# Bos taurus Pyruvate kinase (PKM)

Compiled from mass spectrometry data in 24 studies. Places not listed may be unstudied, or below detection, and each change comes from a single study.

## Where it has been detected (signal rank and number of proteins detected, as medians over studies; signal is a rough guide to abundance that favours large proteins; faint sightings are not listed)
• longissimus thoracis muscle  rank 10 of 600 (1 study)
• granulosa cells  rank 38 of 4100 (1 study)
• corpus luteum  rank 29 of 1700 (1 study)
• milk somatic cells  rank 28 of 1500 (1 study)
• embryo  rank 67 of 1700 (1 study)
• skeletal muscle  rank 24 of 220 (1 study)
• myoblasts  rank 140 of 4800 (1 study)
• 8-12 cell embryo  rank 100 of 1600 (1 study)
• sperm  rank 140 of 1700 (3 studies, 95 to 140)
• 4-6 cell embryo  rank 150 of 1600 (1 study)
• milk  rank 90 of 410 (1 study)
• blastocyst  rank 200 of 2000 (1 study)
• foodcrust  rank 74 of 230 (1 study)
• milk (Bos mutus with Bos taurus)  rank 140 of 410 (1 study)
• cottage cheese (microbial community with Bos taurus)  rank 460 of 700 (1 study)
• Brie cheese (microbial community with Bos taurus)  rank 820 of 1400 (1 study)

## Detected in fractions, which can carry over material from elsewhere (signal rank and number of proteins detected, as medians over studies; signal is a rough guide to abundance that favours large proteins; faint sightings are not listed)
• rod outer segments, membranes  rank 28 of 2900 (1 study)
• lens cortex, insoluble fraction  rank 49 of 1200 (1 study)
• ovarian cortex, decellularized extracellular matrix  rank 66 of 1900 (1 study)
• ovarian medulla, decellularized extracellular matrix  rank 90 of 2200 (1 study)
• oviduct, decellularized extracellular matrix  rank 120 of 2500 (1 study)
• lens cortex, soluble fraction  rank 67 of 710 (1 study)
• uterine fluid, extracellular vesicles  rank 100 of 1600 (2 studies, 59 to 150)
• endometrium, decellularized extracellular matrix  rank 120 of 1900 (1 study)
• bone, guanidine HCl extract  rank 70 of 620 (1 study)
• articular cartilage, culture medium  rank 63 of 470 (1 study)
• bone, hydroxylamine extract  rank 71 of 410 (1 study)
• blood serum, filter-retained particles  rank 130 of 1100 (1 study)
• seminal plasma, extracellular vesicles  rank 160 of 1800 (1 study)
• milk, extracellular vesicles  rank 140 of 500 (1 study)
• heart, mitochondria  rank 890 of 3500 (1 study)

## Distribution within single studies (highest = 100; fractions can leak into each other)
• ovarian cortex decellularized extracellular matrix 100, ovarian medulla decellularized extracellular matrix 75, oviduct decellularized extracellular matrix 59, endometrium decellularized extracellular matrix 46

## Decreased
• corpus luteum of German Fleckvieh dairy cows; estrous cycle day 8-12 vs day 5-7: 1.6× (n=8)